== Membrane lipids and free fatty acids of non-diapause Aedes albopictus eggs, negative-ion lipidomics ==

Eggs of Aedes albopictus were taken from mothers kept under a long-day photoperiod, which prevents the egg diapause that short days induce in this mosquito. Eggs were frozen 11 days after laying, when they normally contain a fully formed pharate larva. Lipids were analysed by reversed-phase LC-MS in negative ion mode, which favours free fatty acids and anionic or ethanolamine-containing phospholipids.

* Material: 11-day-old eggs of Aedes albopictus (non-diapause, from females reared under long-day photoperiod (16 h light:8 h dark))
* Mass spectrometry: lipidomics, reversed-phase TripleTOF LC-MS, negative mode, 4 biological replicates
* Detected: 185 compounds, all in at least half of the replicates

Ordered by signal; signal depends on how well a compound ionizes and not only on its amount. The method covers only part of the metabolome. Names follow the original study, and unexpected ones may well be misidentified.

* FA 18:1
* FA 16:0
* FA 18:2
* FA 18:0
* PE 36:2
* PE 34:2
* PE 34:1
* Arachidonic acid
* FA 20:0
* PE 32:1
* PE 32:2
* LPE 18:1
* PE 34:3
* PE 36:3
* FA 22:0
* PC 32:2
* PE 36:1
* FA 24:0
* PC 34:2
* PC 34:1
* PS 36:2
* PG 34:2
* PC 36:2
* PC 32:1
* PE 40:8
* PC 34:3
* LPE 16:1
* PI 36:3
* LPE 18:2
* PE P-34:0
* PE 36:4
* PS 34:2
* PE 36:5
* PG 36:2
* PI 36:2
* PI 34:2
* PE 38:5
* FA 20:1
* LPE 16:0
* PC 36:3
* PE 38:6
* PG 34:1
* PE P-38:3
* PS 34:1
* PE 38:1
* PI 38:5
* PG 36:3
* PG 32:1
* PI 34:1
* PE P-38:4
* PE 30:1
* LPE 18:0
* PS 36:3
* PS 38:4
* PC 36:1
* PI 34:3
* PS 38:5
* PC 38:7
* PC 36:5
* PS 40:8
* PC 30:2
* PS 36:1
* LPE 20:4
* PI 32:1
* FA 24:1
* PI 38:4
* PE 38:2
* PC 36:6
* PG 34:3
* PC 30:1
* PE 38:7
* PE 32:0
* FA 22:1
* PE 35:1
* PE P-36:2
* PE 30:2
* PI 38:6
* PE 36:6
* PS 40:9
* PE 34:4
* PC 38:6
* PE P-34:1
* PC 34:4
* PC 38:5
* PG 32:2
* PC 38:1
* PI 36:5
* PG 32:0
* PE 35:2
* PS 38:6
* PC 35:1
* PE P-38:1
* PC 34:6
* PS 32:1
* FA 20:2
* PC 32:0
* Cer 18:1;O2/16:0
* PI 36:4
* PE 33:2
* PC 31:2
* PC 38:4
* PC 33:2
* PC 32:3
* PE 38:3
* CL 68:4
* PC 35:2
* PS 34:3
* PE P-38:5
* PC 28:1
* CL 68:5
* PS 32:2
* PE P-40:4
* PE 40:4
* PE 36:0
* CL 70:6
* PE P-32:1
* PC 34:5
* PG 36:0
* CL 70:5
* PS 36:4
* PG 38:5
* PI 38:3
* PE 37:1
* PC 38:2
* PE 32:3
* PC 33:1
* PG 33:0
* PE 30:0
* PG 36:4
* CL 66:4
* PG 38:6
* LPE 18:3
* PC 40:1
* PE 40:7
* PG 36:5
* CL 66:5
* PC 30:0
* PE 40:1
* PE P-34:2
* PE 37:2
* LPE 17:0
* PS 36:5
* PC 28:0
* CL 70:4
* PE P-36:3
* PC 42:1
* CL 64:4
* FA 22:3
* PE 40:5
* PE 33:0
* PC 40:7
* PE 34:5
* CL 70:7
* PC 32:4
* PC 42:2
* PC 33:0
* FA 22:2
* PE 35:3
* PS 40:10
* FA 24:2
* PE 42:1
* PG 36:6
* LPE 20:3
* PC 38:3
* PC 40:4
* PE P-38:2
* CL 64:3
* PE P-36:4
* PE 37:4
* PC 40:6
* PE P-42:5
* LPE 22:5
* PC 40:2
* CL 72:7
* LPE 22:6
* PC 37:3
* PE 35:4
* PC 37:4
* PE P-42:6
* PE P-34:3
* CerP 34:1
* PE P-36:5
* PE P-40:6
* PC 40:5
* FA 24:3

Free C16 and C18 fatty acids top the ranking, and part of this may reflect lipid hydrolysis after sampling. Among the phospholipids, phosphatidylethanolamines such as PE 36:2 and PE 34:2 outrank phosphatidylcholines, a pattern typical of insect membranes. Cardiolipins, the mitochondrial phospholipids, are also detected.